## Mus musculus Phosducin-like protein (Pdcl)

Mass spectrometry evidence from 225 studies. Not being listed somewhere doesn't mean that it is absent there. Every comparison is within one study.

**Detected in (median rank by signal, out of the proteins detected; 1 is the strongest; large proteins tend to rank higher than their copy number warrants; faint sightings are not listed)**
- mast cells — #1800 of 6600 (1 study)
- retina — #1700 of 4500 (9 studies, middle half 1400 to 2200)
- midbrain — #1800 of 5100 (1 study)
- activated CD4+ T cells — #1800 of 4800 (1 study)
- neural retina — #2100 of 6200 (2 studies, 1800 to 2400)
- lung fibroblasts — #2200 of 7100 (1 study)
- neocortex — #2100 of 5100 (1 study)
- embryo head — #2600 of 7400 (1 study)
- spinal cord stem cell cultures — #2700 of 7700 (1 study)
- C2C12 cells — #2500 of 6100 (2 studies, 2400 to 2600)
- primary myoblasts — #2500 of 6000 (1 study)
- hematopoietic progenitor cells — #2600 of 6600 (1 study)
- gastruloids — #2300 of 5000 (1 study)
- mIMCD3 cells — #2400 of 5400 (1 study)
- B16 cells — #2500 of 5600 (1 study)
- neuroblastoma tumor — #3100 of 8200 (2 studies, 3000 to 3200)
- embryonic cerebral cortex — #2700 of 6200 (2 studies, 2600 to 2800)
- cortical neurons — #2700 of 6200 (4 studies, 2000 to 4900)
- primary neurons — #3300 of 9200 (1 study)
- pancreatic islets — #3200 of 8400 (3 studies, 3100 to 5800)
- Neuro-2a cells — #3000 of 7200 (2 studies, 3000 to 3100)
- thymus — #3200 of 7800 (3 studies, 2400 to 3300)
- nucleus pulposus — #2400 of 4300 (1 study)
- forearm bone — #2900 of 6400 (1 study)
- astrocytes — #2900 of 6200 (1 study)
- activated B cells — #3300 of 7800 (2 studies, 1800 to 4800)
- naive CD4+ T cells — #2500 of 4500 (1 study)
- small cell lung cancer cells — #2900 of 5700 (1 study)
- induced regulatory T cells — #2300 of 3800 (1 study)
- hepatocytes — #2900 of 5800 (2 studies, 1800 to 3900)
- cancer-associated fibroblasts — #2800 of 5500 (1 study)
- inhibitory forebrain neurons — #2300 of 3800 (1 study)
- cerebellum — #3200 of 6700 (4 studies, 3000 to 4600)
- femur — #3100 of 6200 (1 study)
- kidney glomerulus — #3700 of 8800 (1 study)
- podocytes — #3400 of 7400 (1 study)
- spinal cord neural stem cells — #2900 of 5400 (1 study)
- embryonic stem cells — #3000 of 5900 (12 studies, middle half 2800 to 3700)
- natural killer cells — #2700 of 4600 (1 study)
- cortical neurons (Mus musculus with West Nile virus) — #2800 of 4800 (1 study)
- aorta — #2600 of 4200 (2 studies, 2500 to 2700)
- epididymal white adipose tissue — #3100 of 6200 (3 studies, 2900 to 3800)
- glomeruli — #4000 of 9700 (1 study)
- BV-2 cells — #3400 of 7100 (2 studies, 3200 to 3600)
- pelvis — #3100 of 6100 (1 study)
- bone marrow monocytes — #2600 of 4100 (1 study)
- tenocytes — #3200 of 6200 (1 study)
- E0771 cells — #3100 of 6000 (1 study)
- hepatoma cells — #3800 of 8600 (1 study)
- peritoneal macrophages — #3400 of 6800 (1 study)
- activated splenocytes — #2900 of 5000 (1 study)
- colon epithelial cells — #2900 of 4700 (1 study)
- muscle stem cells — #3500 of 6900 (1 study)
- ovary — #3500 of 6900 (2 studies, 3400 to 3600)
- brown adipose tissue — #3300 of 6000 (3 studies, 3100 to 3700)
- cardiac outflow tract — #3400 of 6200 (1 study)
- hippocampus — #3700 of 7300 (5 studies, 2900 to 4500)
- γδT17 cells — #3400 of 6100 (1 study)
- dorsal root ganglion — #4100 of 8800 (2 studies, 3800 to 4400)
- intestine — #3900 of 7800 (2 studies, 2700 to 5000)
- pancreatic epithelial cells — #3200 of 5400 (1 study)
- striatum — #3900 of 7800 (3 studies, 1800 to 5100)
- spinal cord macrophages — #4100 of 8400 (1 study)
- Hepa 1-6 cells — #3500 of 6100 (2 studies, 2900 to 4000)
- head — #3400 of 5800 (1 study)
- CD8+ T cells — #3700 of 6900 (8 studies, middle half 3200 to 3900)
- CD4+ T cells — #3800 of 7400 (3 studies, 3700 to 4300)
- embryonic fibroblasts — #3700 of 6800 (13 studies, middle half 3400 to 3900)
- T cells — #3700 of 6800 (2 studies, 3300 to 4100)
- spleen — #4100 of 8200 (6 studies, 3100 to 4900)
- cytotoxic T cells — #3700 of 6700 (4 studies, 3600 to 4000)
- visceral adipose tissue — #3700 of 6400 (2 studies, 2100 to 5200)
- bEnd.3 cells — #3400 of 5300 (2 studies, 2900 to 3800)
- IMG microglial cells — #4000 of 7700 (2 studies, 3700 to 4400)
- NIH-3T3 cells — #3800 of 6800 (3 studies, 3200 to 3900)
- liver — #3700 of 6500 (18 studies, middle half 3400 to 4100)
- LLC cells — #3500 of 5500 (1 study)
- brain — #4100 of 7500 (10 studies, middle half 3400 to 4300)
- fibroblasts — #4200 of 7900 (1 study)
- pancreatic cancer organoids — #3400 of 5100 (1 study)
- cultured microglia — #4000 of 7000 (1 study)
- CGR8 cells — #3700 of 6000 (1 study)
- microglia — #3900 of 6800 (4 studies, 3000 to 6600)
- lung — #4400 of 8400 (5 studies, 2300 to 6700)
- diaphragm — #3800 of 6100 (1 study)
- colon — #4700 of 9400 (2 studies, 4400 to 5000)
- B16-F10 cells — #4200 of 7400 (1 study)
- thalamus — #4600 of 8800 (1 study)
- subcutaneous white adipose tissue — #4100 of 7100 (2 studies, 4000 to 4200)
- blood myeloid cells — #3800 of 6000 (1 study)
- bone marrow — #4300 of 7600 (2 studies, 3700 to 4900)
- gonadal adipose tissue — #3900 of 6400 (1 study)
- skeletal muscle — #4300 of 7500 (2 studies, 3100 to 5500)
- paw skin — #4100 of 6900 (2 studies, 3700 to 4500)
- cardiomyocytes — #3700 of 5500 (1 study)
- subcutaneous adipose tissue — #3900 of 6200 (2 studies, 2600 to 5300)
- cerebral cortex — #4100 of 6800 (3 studies, 3000 to 5100)
- sciatic nerve — #4200 of 7000 (3 studies, 3300 to 4300)
- thoracic aorta — #4500 of 7900 (1 study)
- lymph node T cells — #4200 of 7000 (1 study)
- prefrontal cortex — #4000 of 6200 (1 study)
- B cells — #4200 of 6800 (2 studies)
- somites — #4400 of 7500 (1 study)
- heart — #4000 of 6200 (4 studies, 2600 to 4500)
- MH22a cells — #4100 of 6300 (1 study)
- pluripotent stem cells — #4300 of 7000 (1 study)
- anterior presomitic mesoderm — #4500 of 7500 (1 study)
- bone marrow-derived macrophages — #4200 of 6400 (4 studies, 2600 to 4600)
- RAW264.7 cells — #4100 of 6200 (1 study)
- brain endothelial cells — #4400 of 7200 (1 study)
- embryo — #3900 of 5700 (1 study)
- pancreatic cancer cells — #4400 of 7100 (1 study)
- glomerulus — #4500 of 7400 (2 studies, 3600 to 5400)
- gonadal white adipocytes — #4700 of 7600 (1 study)
- posterior presomitic mesoderm — #4600 of 7400 (1 study)
- testis — #5100 of 8900 (2 studies, 4500 to 5700)
- kidney — #4700 of 7700 (6 studies, 3500 to 6800)
- hypothalamus — #4200 of 6000 (3 studies, 2000 to 4200)
- pancreas — #4700 of 7400 (2 studies, 4600 to 4700)
- MutuDC cells — #4400 of 6400 (1 study)
- blood progenitor cells — #5000 of 8300 (1 study)

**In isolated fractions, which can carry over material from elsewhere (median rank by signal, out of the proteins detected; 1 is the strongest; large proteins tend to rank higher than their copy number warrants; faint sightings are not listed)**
- retina outer nuclear layer, outer nuclear layer — #910 of 3200 (1 study)
- small intestinal epithelial cells, cytosol — #1400 of 4900 (1 study)
- bone marrow, cytoplasm — #2000 of 8000 (1 study)
- C2C12 cells, cytoplasm — #2000 of 6900 (1 study)

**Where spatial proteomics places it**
- cytoplasm (UniProt gives cell projection and cilium) — liver

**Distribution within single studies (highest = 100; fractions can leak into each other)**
- BV-2 cells 100, cultured microglia 44, microglia 15
- fractions of neural stem cells: cytosol 100, whole 65, nucleus 42

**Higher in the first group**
- splenic CD23+ B cells from mice, purified and stimulated in vitro | TLR9 ligand added vs none, in wild-type B cells stimulated with anti-IgM and anti-CD40 | 1.3x (n=4)
- splenic CD23+ B cells from mice, purified and stimulated in vitro | TLR9 ligand added vs none, in Rock1 knockout B cells stimulated with anti-IgM and anti-CD40 | 1.4x (n=4)
- immortalized mouse macrophages with CRISPR MARCKS knockout | LPS (6 h) vs untreated, in MARCKS knockout cells | quantified only in KO LPS 6 h (n=3)
- immortalized mouse macrophages with CRISPR MARCKS knockout | LPS (24 h) vs untreated, in MARCKS knockout cells | quantified only in KO LPS 24 h (n=3)
- inguinal white adipose tissue of adult male C57BL/6J mice | high-fat diet-induced obesity vs chow-fed control | 1.7x (n=5)
- RAW264.7-Dox-Cas9 mouse macrophage cells with Cas9 induced by doxycycline | Psmb7 knockout vs ROSA control knockout, untreated | 1.6x (n=3)
- RAW264.7-Dox-Cas9 mouse macrophage cells with Cas9 induced by doxycycline | Psmb7 knockout vs ROSA control knockout, both stimulated with LPS | 1.8x (n=3)
- sorted male germ cells from mouse testis | zygotene vs leptotene spermatocytes | 1.6x (n=3)

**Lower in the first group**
- splenic follicular B cells from mice, sorted and activated in culture with anti-IgM and IL-4 for 24 h | Myc knockout vs control | 1.8x (n=3)
- primary B cells from mouse lymph nodes, activated in culture | rapamycin vs no rapamycin, both with anti-IgM + anti-CD40 + IL-4 | 1.7x (n=3)
- B cells purified from lymph nodes of adult C57BL/6 mice | anti-CD40 + IL-4 (40 h) vs naive | 1.9x (n=3)
- EpCAM+ colonic epithelial cells sorted from distal colon of C57BL/6 mice | wild-type C. rodentium-attached cells (6 dpi) vs uninfected | 1.4x (n=3)
- EpCAM+ colonic epithelial cells sorted from distal colon of C57BL/6 mice | CRM12 C. rodentium-attached cells (6 dpi) vs uninfected | 1.4x (n=3)
- mouse embryonic fibroblasts with wild-type eIF2α (S/S) | 200 nM halofuginone (5 h) vs untreated, in eIF2α S/S cells | 1.3x (n=2)
- immortalized mouse embryonic fibroblasts | Lonp1 siRNA knockdown (48 h) vs non-targeting siRNA | quantified only in control (n=3)
- immortalized mouse embryonic fibroblasts | Clpp knockout plus Lonp1 knockdown vs control | quantified only in control (n=3)
- mouse embryonic stem cell-derived gastruloids | 48 h vs 0 h | 1.9x (n=3)
- mouse embryonic stem cell-derived gastruloids | 72 h vs 0 h | 2.5x (n=3)
- mouse embryonic stem cell-derived gastruloids | 96 h vs 0 h | 2.5x (n=3)
- mouse embryonic stem cell-derived gastruloids | 120 h vs 0 h | 1.9x (n=3)
- immortalized bone-marrow-derived macrophages from mice | extracellular lipid IVa vs extracellular Kdo2-lipid A (1 ng/mL, 24 h) | 7.8x (n=3)
- allograft tumors of mouse melanoma cells grown in C57BL/6 mice | Ndufs4 knockout vs non-targeting control | 1.4x (n=4)
- right ventricle of mice | Pkp2 conditional knockout vs control | 1.5x (n=5)
- sorted male germ cells from mouse testis | early diplotene vs late pachytene spermatocytes | 1.7x (n=3)

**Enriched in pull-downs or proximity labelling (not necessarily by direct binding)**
- streptavidin pull-downs of biotinylated proteins from cortex of adult mice with astrocyte-specific AAV expression | astrocyte TurboID pull-down vs tdTomato control pull-down, both LPS-injected | 4.2x (n=3)
- streptavidin pull-downs from L3-L5 dorsal root ganglia of adult mice fed biotin water | Advillin-Cre TurboID vs Cre-negative control, both given biotin water | quantified only in TurboID neurons (n=8)

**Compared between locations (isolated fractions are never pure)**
- mouse neural stem cells | nucleus vs cytosol | 2.3x lower (n=4)

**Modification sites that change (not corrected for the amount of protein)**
- S25 phosphorylation (Q9DBX2): quiescent primary lung fibroblasts from mice, grown to confluence in culture | 32 °C vs 37 °C, both in 350 mOsm/l medium | 1.7x higher (n=2)